Proteins co-purifying with endogenously V5-tagged GSE1 in etoposide-treated human HAP1 cells

GSE1 is a poorly characterised protein whose endogenous gene was tagged with V5 in human HAP1 cells by CRISPR knock-in. Cells were treated for 6 hours with a low dose (0.1 µM) of etoposide, a topoisomerase II poison that causes DNA double-strand breaks and triggers the DNA damage response. GSE1 was pulled down with anti-V5 beads and compared with anti-V5 pull-downs from untagged wild-type HAP1 cells given the same treatment.

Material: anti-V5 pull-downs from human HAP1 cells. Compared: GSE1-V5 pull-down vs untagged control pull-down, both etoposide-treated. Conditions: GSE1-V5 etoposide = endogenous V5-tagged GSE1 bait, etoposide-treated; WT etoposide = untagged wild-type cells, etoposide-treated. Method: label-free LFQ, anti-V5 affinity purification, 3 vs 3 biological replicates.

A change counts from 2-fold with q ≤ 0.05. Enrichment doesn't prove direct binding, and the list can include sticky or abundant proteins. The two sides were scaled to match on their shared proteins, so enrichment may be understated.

Of 1982 proteins tested, 65 were enriched.

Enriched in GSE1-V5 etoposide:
gene	name	fold change	consistent replicates
RCOR1	REST corepressor 1	490-fold	3/3
HMG20A	High mobility group protein 20A	330-fold	3/3
KDM1A	Lysine-specific histone demethylase 1A	64-fold	3/3
RCOR2	REST corepressor 2	6.9-fold	3/3
CCDC50	Coiled-coil domain-containing protein 50	5.4-fold	3/3
FAM168A	Protein FAM168A	4.1-fold	3/3
HDAC2	Histone deacetylase 2	3.9-fold	3/3
SLU7	Pre-mRNA-splicing factor SLU7	3.7-fold	3/3
HDAC1	Histone deacetylase 1	3.6-fold	3/3
PSMB6	Proteasome subunit beta type-6	3.3-fold	3/3
IVNS1ABP	Influenza virus NS1A-binding protein	3.3-fold	3/3
LGALS1	Galectin-1	3.1-fold	3/3
ANXA2/ANXA2P2	Annexin A2	3-fold	3/3
DDX46	Probable ATP-dependent RNA helicase DDX46	2.9-fold	3/3
PSMA3	Proteasome subunit alpha type-3	2.8-fold	3/3
PSMA1	Proteasome subunit alpha type-1	2.8-fold	3/3
PYGO1	Pygopus homolog 1	2.7-fold	3/3
SLC25A13	Electrogenic aspartate/glutamate antiporter SLC25A13, mitochondrial	2.7-fold	3/3
PSMB1	Proteasome subunit beta type-1	2.7-fold	3/3
MAML2	Mastermind-like protein 2	2.6-fold	3/3
LIMCH1	LIM and calponin homology domains-containing protein 1	2.5-fold	3/3
ARIH1	E3 ubiquitin-protein ligase ARIH1	2.5-fold	3/3
LPP	Lipoma-preferred partner	2.5-fold	3/3
DDX42	ATP-dependent RNA helicase DDX42	2.4-fold	3/3
PCLAF	PCNA-associated factor	2.4-fold	3/3
LMNA	Prelamin-A/C	2.4-fold	3/3
PKM	Pyruvate kinase PKM	2.4-fold	3/3
RPIA	Ribose-5-phosphate isomerase	2.4-fold	3/3
PTPN9	Tyrosine-protein phosphatase non-receptor type 9	2.4-fold	3/3
TFG	Protein TFG	2.4-fold	3/3
CDKN2AIPNL	CDKN2AIP N-terminal-like protein	2.4-fold	3/3
ATXN10	Ataxin-10	2.3-fold	3/3
ATN1	Atrophin-1	2.3-fold	3/3
PSMA4	Proteasome subunit alpha type-4	2.3-fold	3/3
MFAP1	Microfibrillar-associated protein 1	2.3-fold	3/3
BCL9	B-cell CLL/lymphoma 9 protein	2.3-fold	3/3
PSMB2	Proteasome subunit beta type-2	2.3-fold	3/3
ZNRD2	Protein ZNRD2	2.2-fold	3/3
PSMB5	Proteasome subunit beta type-5	2.2-fold	3/3
PNMA2	Paraneoplastic antigen Ma2	2.2-fold	3/3
PSMA5	Proteasome subunit alpha type-5	2.2-fold	3/3
CSRP1	Cysteine and glycine-rich protein 1	2.2-fold	3/3
SFSWAP	Splicing factor, suppressor of white-apricot homolog	2.2-fold	3/3
GBE1	1,4-alpha-glucan-branching enzyme	2.2-fold	3/3
MAP7	Ensconsin	2.2-fold	3/3
RBIS	Ribosomal biogenesis factor	2.1-fold	3/3
WDR5	WD repeat-containing protein 5	2.1-fold	3/3
SQSTM1	Sequestosome-1	2.1-fold	3/3
SEC23IP	SEC23-interacting protein	2.1-fold	3/3
DYRK1A	Dual specificity tyrosine-phosphorylation-regulated kinase 1A	2.1-fold	3/3
PSMA6	Proteasome subunit alpha type-6	2-fold	3/3
PRPF38A	Pre-mRNA-splicing factor 38A	2-fold	3/3
TRIP6	Thyroid receptor-interacting protein 6	2-fold	3/3
REL	Proto-oncogene c-Rel	2-fold	3/3
KIF1A	Kinesin-like protein KIF1A	2-fold	3/3
ABLIM1	Actin-binding LIM protein 1	2-fold	3/3
SEC24A	Protein transport protein Sec24A	2-fold	3/3
ZC3HAV1L	Zinc finger CCCH-type antiviral protein 1-like	2-fold	3/3

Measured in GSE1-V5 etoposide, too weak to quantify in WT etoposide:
gene name	description	replicates detected
GSE1	Genetic suppressor element 1	3/3
RCOR3	REST corepressor 3	3/3
ZCCHC17	Zinc finger CCHC domain-containing protein 17	3/3
GTSF1	Gametocyte-specific factor 1	3/3
HMG20B	SWI/SNF-related matrix-associated actin-dependent regulator of chromatin subfamily E member 1-related	3/3
SARS2	Serine--tRNA ligase, mitochondrial	3/3
RBM7	RNA-binding protein 7	3/3

GSE1 itself was detected only in pull-downs from tagged cells. The strongest partners are CoREST complex subunits (RCOR1, HMG20A, KDM1A, RCOR2, RCOR3, HMG20B), with HDAC1 and HDAC2 modestly enriched. Several proteasome subunits appear among the weakly enriched proteins and may be nonspecific.